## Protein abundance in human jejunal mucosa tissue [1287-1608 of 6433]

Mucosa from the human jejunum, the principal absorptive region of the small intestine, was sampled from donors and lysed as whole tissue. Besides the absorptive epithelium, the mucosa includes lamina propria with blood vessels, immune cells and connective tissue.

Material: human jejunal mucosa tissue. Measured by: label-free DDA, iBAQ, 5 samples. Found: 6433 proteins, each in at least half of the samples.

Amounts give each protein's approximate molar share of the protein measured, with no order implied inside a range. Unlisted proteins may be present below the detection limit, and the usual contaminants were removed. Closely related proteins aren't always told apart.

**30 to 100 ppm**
symbol	protein name
AAAS	Aladin
ABCD1	ATP-binding cassette sub-family D member 1
ABHD10	Palmitoyl-protein thioesterase ABHD10, mitochondrial
ABI1	Abl interactor 1
ACADSB	Short/branched chain specific acyl-CoA dehydrogenase, mitochondrial
ACBD3	Golgi resident protein GCP60
ACE2	Angiotensin-converting enzyme 2
ACOT8	Acyl-coenzyme A thioesterase 8
ACOX2	Peroxisomal acyl-coenzyme A oxidase 2
ACSS2	Acetyl-coenzyme A synthetase, cytoplasmic
AHSG	Alpha-2-HS-glycoprotein
AIMP1	Aminoacyl tRNA synthase complex-interacting multifunctional protein 1
AK1	Adenylate kinase isoenzyme 1
ALDH1A3	Retinaldehyde dehydrogenase 3
ALDH5A1	Succinate-semialdehyde dehydrogenase, mitochondrial
AP1G1	AP-1 complex subunit gamma-1
Ap1s1	AP-1 complex subunit sigma-1A
Ap2s1	AP-2 complex subunit sigma
APOH	Beta-2-glycoprotein 1
APOO	MICOS complex subunit MIC26
AQP10	Aquaporin-10
AQP11	Aquaporin-11
ARPC5L	Actin-related protein 2/3 complex subunit 5-like protein
ASL	Argininosuccinate lyase
ATL3	Atlastin-3
BAG6	Large proline-rich protein BAG6
BGN	Biglycan
BPHL	Serine hydrolase BPHL
C4A	Complement C4-A
CA13	Carbonic anhydrase 13
CA9	Carbonic anhydrase 9
CALML4	Calmodulin-like protein 4
CAPN2	Calpain-2 catalytic subunit
CAPRIN1	Caprin-1
CCAR2	Cell cycle and apoptosis regulator protein 2
CD14	Monocyte differentiation antigen CD14
CD36	Platelet glycoprotein 4
CD3D	T-cell surface glycoprotein CD3 delta chain
CD74	HLA class II histocompatibility antigen gamma chain
CD81	CD81 antigen
CDC42EP5	Cdc42 effector protein 5
CDH3	Cadherin-3
CHMP4B	Charged multivesicular body protein 4b
CHMP5	Charged multivesicular body protein 5
CKAP4	Cytoskeleton-associated protein 4
CLDN4	Claudin-4
CLNS1A	Methylosome subunit pICln
CLRN3	Clarin-3
CLU	Clusterin
CMTM6	CKLF-like MARVEL transmembrane domain-containing protein 6
COMMD9	COMM domain-containing protein 9
COQ5	2-methoxy-6-polyprenyl-1,4-benzoquinol methylase, mitochondrial
COQ7	NADPH-dependent 3-demethoxyubiquinone 3-hydroxylase, mitochondrial
CORO1C	Coronin-1C
CORO7	Coronin-7
CPNE1	Copine-1
CPOX	Oxygen-dependent coproporphyrinogen-III oxidase, mitochondrial
CPSF6	Cleavage and polyadenylation specificity factor subunit 6
CPVL	Probable serine carboxypeptidase CPVL
CTBP1	C-terminal-binding protein 1
CTSS	Cathepsin S
CYB5B	Cytochrome b5 type B
CYFIP1	Cytoplasmic FMR1-interacting protein 1
DBNL	Drebrin-like protein
DDB1	DNA damage-binding protein 1
DDX1	ATP-dependent RNA helicase DDX1
DIABLO	Diablo IAP-binding mitochondrial protein
DLAT	Dihydrolipoyllysine-residue acetyltransferase component of pyruvate dehydrogenase complex, mitochondrial
DNAJA2	DnaJ homolog subfamily A member 2
DNAJB11	DnaJ homolog subfamily B member 11
DPP7	Dipeptidyl peptidase 2
DPYSL3	Dihydropyrimidinase-related protein 3
DRG1	Developmentally-regulated GTP-binding protein 1
DSG2	Desmoglein-2
DUSP23	Dual specificity protein phosphatase 23
DUSP3	Dual specificity protein phosphatase 3
EFTUD2	116 kDa U5 small nuclear ribonucleoprotein component
EIF2S2	Eukaryotic translation initiation factor 2 subunit 2
EIF3B	Eukaryotic translation initiation factor 3 subunit B
EIF3G	Eukaryotic translation initiation factor 3 subunit G
EIF3J	Eukaryotic translation initiation factor 3 subunit J
EIF3L	Eukaryotic translation initiation factor 3 subunit L
EIF5	Eukaryotic translation initiation factor 5
ENPEP	Glutamyl aminopeptidase
EPRS1	Bifunctional glutamate/proline--tRNA ligase
ERO1A	ERO1-like protein alpha
Etf1	Eukaryotic peptide chain release factor subunit 1
F11R	Junctional adhesion molecule A
FADD	FAS-associated death domain protein
FAH	Fumarylacetoacetase
FAM120A	Constitutive coactivator of PPAR-gamma-like protein 1
FAM162A	Protein FAM162A
FARSA	Phenylalanine--tRNA ligase alpha subunit
FARSB	Phenylalanine--tRNA ligase beta subunit
FASN	Fatty acid synthase
FCGRT	IgG receptor FcRn large subunit p51
FKBP11	Peptidyl-prolyl cis-trans isomerase FKBP11
FLII	Protein flightless-1 homolog
FNTA	Protein farnesyltransferase/geranylgeranyltransferase type-1 subunit alpha
FOLH1/FOLH1B	Glutamate carboxypeptidase 2
FUCA1	Tissue alpha-L-fucosidase
GAA	Lysosomal alpha-glucosidase
GABARAPL1	Gamma-aminobutyric acid receptor-associated protein-like 1
GALT	Galactose-1-phosphate uridylyltransferase
GARS1	Glycine--tRNA ligase
GATA4	Transcription factor GATA-4
GATD3	Glutamine amidotransferase-like class 1 domain-containing protein 3, mitochondrial
GC	Vitamin D-binding protein
GCLC	Glutamate--cysteine ligase catalytic subunit
GDI1	Rab GDP dissociation inhibitor alpha
GGCT	Gamma-glutamylcyclotransferase
GHITM	Growth hormone-inducible transmembrane protein
GIPC2	PDZ domain-containing protein GIPC2
GLRX3	Glutaredoxin-3
GLS	Glutaminase kidney isoform, mitochondrial
Gnas	Guanine nucleotide-binding protein G(s) subunit alpha isoforms short
GPAT3	Glycerol-3-phosphate acyltransferase 3
GPD1L	Glycerol-3-phosphate dehydrogenase 1-like protein
GPD2	Glycerol-3-phosphate dehydrogenase, mitochondrial
GRB2	Growth factor receptor-bound protein 2
GRWD1	Glutamate-rich WD repeat-containing protein 1
GSTM1	Glutathione S-transferase Mu 1
GSTT1	Glutathione S-transferase theta-1
GSTZ1	Maleylacetoacetate isomerase
GZMA	Granzyme A
HARS1	Histidine--tRNA ligase, cytoplasmic
HEBP2	Heme-binding protein 2
HEXA	Beta-hexosaminidase subunit alpha
HINT2	Adenosine 5'-monophosphoramidase HINT2
HM13	Signal peptide peptidase
HNRNPUL1	Heterogeneous nuclear ribonucleoprotein U-like protein 1
HPCAL1/HPCA	Hippocalcin-like protein 1
HRG	Histidine-rich glycoprotein
HSPA4	Heat shock 70 kDa protein 4
HSPBP1	Hsp70-binding protein 1
IBA57	Iron-sulfur cluster assembly factor IBA57, mitochondrial
IGFALS	Insulin-like growth factor-binding protein complex acid labile subunit
IGHV3-74	Immunoglobulin heavy variable 3-74
ILK	Scaffold protein ILK
IMP3	U3 small nucleolar ribonucleoprotein protein IMP3
INPP1	Inositol polyphosphate 1-phosphatase
ISG20	Interferon-stimulated gene 20 kDa protein
IST1	IST1 homolog
ITGA6	Integrin alpha-6
ITGB1	Integrin beta-1
JPT1	Jupiter microtubule associated homolog 1
KARS1	Lysine--tRNA ligase
KIF5B	Kinesin-1 heavy chain
KIFC1	Kinesin-like protein KIFC1
KRAS	GTPase KRas
LAMP1	Lysosome-associated membrane glycoprotein 1
LAMP2	Lysosome-associated membrane glycoprotein 2
LAMTOR1	Ragulator complex protein LAMTOR1
LAMTOR2	Ragulator complex protein LAMTOR2
LAMTOR4	Ragulator complex protein LAMTOR4
LGALS9	Galectin-9
Lgalsl	Galectin-related protein
LIN7C	Protein lin-7 homolog C
LPCAT4	Lysophospholipid acyltransferase LPCAT4
LRRC1	Leucine-rich repeat-containing protein 1
Lsm6	U6 snRNA-associated Sm-like protein LSm6
Lsm8	U6 snRNA-associated Sm-like protein LSm8
MAGOHB	Protein mago nashi homolog 2
MAGT1	Dolichyl-diphosphooligosaccharide--protein glycosyltransferase subunit MAGT1
MAN2A1	Alpha-mannosidase 2
MAPK1	Mitogen-activated protein kinase 1
MARCKS	Myristoylated alanine-rich C-kinase substrate
Mat2a	S-adenosylmethionine synthase isoform type-2
MAVS	Mitochondrial antiviral-signaling protein
MBOAT7	Membrane-bound acylglycerophosphatidylinositol O-acyltransferase MBOAT7
Mcts1	Malignant T-cell-amplified sequence 1
MGAT1	Alpha-1,3-mannosyl-glycoprotein 2-beta-N-acetylglucosaminyltransferase
MICOS10	MICOS complex subunit MIC10
MICOS13	MICOS complex subunit MIC13
MISP3	Uncharacterized protein MISP3
MMAB	Corrinoid adenosyltransferase MMAB
MMUT	Methylmalonyl-CoA mutase, mitochondrial
MOB1A	MOB kinase activator 1A
MPC2	Mitochondrial pyruvate carrier 2
MPI	Mannose-6-phosphate isomerase
MRPL49	Large ribosomal subunit protein mL49
MSN	Moesin
MTMR1	Phosphatidylinositol-3-phosphate phosphatase MTMR1
MYO1C	Unconventional myosin-Ic
MYO6	Unconventional myosin-VI
NAAA	N-acylethanolamine-hydrolyzing acid amidase
NAALADL1	Aminopeptidase NAALADL1
NADK2	NAD kinase 2, mitochondrial
NAGLU	Alpha-N-acetylglucosaminidase
NDUFA6	NADH dehydrogenase [ubiquinone] 1 alpha subcomplex subunit 6
NDUFA7	NADH dehydrogenase [ubiquinone] 1 alpha subcomplex subunit 7
NDUFA8	NADH dehydrogenase [ubiquinone] 1 alpha subcomplex subunit 8
NDUFB7	NADH dehydrogenase [ubiquinone] 1 beta subcomplex subunit 7
NDUFC2/NDUFC2-KCTD14	NADH dehydrogenase [ubiquinone] 1 subunit C2
NDUFS5	NADH dehydrogenase [ubiquinone] iron-sulfur protein 5
NHP2	H/ACA ribonucleoprotein complex subunit 2
NIPSNAP2	Protein NipSnap homolog 2
NUBP1	Cytosolic Fe-S cluster assembly factor NUBP1
NUBP2	Cytosolic Fe-S cluster assembly factor NUBP2
NUDT19	Acyl-coenzyme A diphosphatase NUDT19
NUDT5	ADP-sugar pyrophosphatase
NUP43	Nucleoporin Nup43
PACSIN2	Protein kinase C and casein kinase substrate in neurons protein 2
PAIP1	Polyadenylate-binding protein-interacting protein 1
PAK2	Serine/threonine-protein kinase PAK 2
PARVA	Alpha-parvin
PBXIP1	Pre-B-cell leukemia transcription factor-interacting protein 1
PC	Pyruvate carboxylase, mitochondrial
PCNA	Proliferating cell nuclear antigen
PDK4	[Pyruvate dehydrogenase (acetyl-transferring)] kinase isozyme 4, mitochondrial
PELP1	Proline-, glutamic acid- and leucine-rich protein 1
PGM2	Phosphopentomutase
PGM5	Phosphoglucomutase-like protein 5
PGP	Glycerol-3-phosphate phosphatase
PLPBP	Pyridoxal phosphate homeostasis protein
PMPCB	Mitochondrial-processing peptidase subunit beta
POLDIP2	Polymerase delta-interacting protein 2
POLE3	DNA polymerase epsilon subunit 3
Polr2h	DNA-directed RNA polymerases I, II, and III subunit RPABC3
PPM1A	Protein phosphatase 1A
PPP1R1B	Protein phosphatase 1 regulatory subunit 1B
PRG2	Bone marrow proteoglycan
PRKACA	cAMP-dependent protein kinase catalytic subunit alpha
Prps1	Ribose-phosphate pyrophosphokinase 1
Psmc2	26S proteasome regulatory subunit 7
PSMC3	26S proteasome regulatory subunit 6A
PSMC4	26S proteasome regulatory subunit 6B
PSMD1	26S proteasome non-ATPase regulatory subunit 1
PSMD13	26S proteasome non-ATPase regulatory subunit 13
PSMD8	26S proteasome non-ATPase regulatory subunit 8
PSMD9	26S proteasome non-ATPase regulatory subunit 9
PTGR2	Prostaglandin reductase 2
PUF60	Poly(U)-binding-splicing factor PUF60
PURA	Transcriptional activator protein Pur-alpha
QNG1	Queuosine 5'-phosphate N-glycosylase/hydrolase
Rab10	Ras-related protein Rab-10
Rab5b	Ras-related protein Rab-5B
RABAC1	Prenylated Rab acceptor protein 1
RALA	Ras-related protein Ral-A
Rbbp7	Histone-binding protein RBBP7
RBM3	RNA-binding protein 3
Rhog	Rho-related GTP-binding protein RhoG
RMDN1	Regulator of microtubule dynamics protein 1
RNF126	E3 ubiquitin-protein ligase RNF126
Rpl26	Large ribosomal subunit protein uL24
RPL28	Large ribosomal subunit protein eL28
RPL35A	Large ribosomal subunit protein eL33
Rps20	Small ribosomal subunit protein uS10
RPS6KA1	Ribosomal protein S6 kinase alpha-1
RRAS	Ras-related protein R-Ras
RRBP1	Ribosome-binding protein 1
RSU1	Ras suppressor protein 1
RUVBL1	RuvB-like 1
S100A13	Protein S100-A13
SBDS	Ribosome maturation protein SBDS
SCARB2	Lysosome membrane protein 2
SDF2L1	Stromal cell-derived factor 2-like protein 1
SEC11A	Signal peptidase complex catalytic subunit SEC11A
Sec61a1	Protein transport protein Sec61 subunit alpha isoform 1
SELENOI	Ethanolaminephosphotransferase 1
SEPHS2	Selenide, water dikinase 2
SEPTIN11	Septin-11
SEPTIN9	Septin-9
SERPINB5	Serpin B5
Sf3b1	Splicing factor 3B subunit 1
SH3GL1	Endophilin-A2
SLC25A15	Mitochondrial ornithine transporter 1
SLC25A4	ADP/ATP translocase 1
SLC39A14	Metal cation symporter ZIP14
SMIM22	Small integral membrane protein 22
SMPD3	Sphingomyelin phosphodiesterase 3
SNRPA1	U2 small nuclear ribonucleoprotein A'
Snrpc	U1 small nuclear ribonucleoprotein C
SRC	Proto-oncogene tyrosine-protein kinase Src
SRP14	Signal recognition particle 14 kDa protein
Srsf2	Serine/arginine-rich splicing factor 2
SSH3	Protein phosphatase Slingshot homolog 3
SSR3	Translocon-associated protein subunit gamma
STK24	Serine/threonine-protein kinase 24
STOM	Stomatin
STRAP	Serine-threonine kinase receptor-associated protein
TARS1	Threonine--tRNA ligase 1, cytoplasmic
TBCA	Tubulin-specific chaperone A
TGFB1I1	Transforming growth factor beta-1-induced transcript 1 protein
THY1	Thy-1 membrane glycoprotein
TIMM13	Mitochondrial import inner membrane translocase subunit Tim13
TIMM17B	Mitochondrial import inner membrane translocase subunit Tim17-B
TIMM50	Mitochondrial import inner membrane translocase subunit TIM50
TINAGL1	Tubulointerstitial nephritis antigen-like
TMED4	Transmembrane emp24 domain-containing protein 4
TMEM126A	Transmembrane protein 126A
TMEM205	Transmembrane protein 205
TMEM41A	Transmembrane protein 41A
TMPO	Lamina-associated polypeptide 2, isoform alpha
TNC	Tenascin
TNPO1	Transportin-1
TOLLIP	Toll-interacting protein
TOM1	Target of Myb1 membrane trafficking protein
TP53I3	Quinone oxidoreductase PIG3
TPMT	Thiopurine S-methyltransferase
TPT1	Translationally-controlled tumor protein
TRAP1	Heat shock protein 75 kDa, mitochondrial
TRAPPC3	Trafficking protein particle complex subunit 3
TRIM25	E3 ubiquitin/ISG15 ligase TRIM25
TRIM28	Transcription intermediary factor 1-beta
TUBA1A	Tubulin alpha-1A chain
TUBAL3	Tubulin alpha chain-like 3
TWF1	Twinfilin-1
TXN2	Thioredoxin, mitochondrial
UBA7	Ubiquitin-like modifier-activating enzyme 7
UBXN1	UBX domain-containing protein 1
UGGT1	UDP-glucose:glycoprotein glucosyltransferase 1
UGT1A1	UDP-glucuronosyltransferase 1A1
UGT1A10	UDP-glucuronosyltransferase 1A10
VAMP3	Vesicle-associated membrane protein 3
VAPB	Vesicle-associated membrane protein-associated protein B/C
VKORC1L1	Vitamin K epoxide reductase complex subunit 1-like protein 1
VNN1	Pantetheinase
VPS4B	Vacuolar protein sorting-associated protein 4B
WDR77	Methylosome protein WDR77
XPO1	Exportin-1
YIPF5	Protein YIPF5